# ARCN1 – Coatomer subunit delta in Canis lupus

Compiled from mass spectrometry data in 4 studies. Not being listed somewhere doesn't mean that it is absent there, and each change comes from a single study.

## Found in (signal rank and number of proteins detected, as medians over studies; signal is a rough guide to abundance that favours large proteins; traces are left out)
* mammary tumor | #370 of 2000 (1 study)
* endothelial colony-forming cells | #790 of 7200 (1 study)
* SI-6 cells (Canis lupus familiaris with Influenza A virus) | #560 of 1300 (1 study)
* MDCK cells (Canis lupus familiaris with Influenza A virus) | #570 of 1300 (1 study)

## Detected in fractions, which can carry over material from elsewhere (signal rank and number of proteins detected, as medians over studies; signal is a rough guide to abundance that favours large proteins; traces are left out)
* jejunum, mucus | #480 of 3500 (1 study)
* duodenum, mucus | #510 of 3300 (1 study)
* proximal colon, mucus | #600 of 3200 (1 study)
* ileum, mucus | #640 of 3100 (1 study)
* distal colon, mucus | #760 of 3600 (1 study)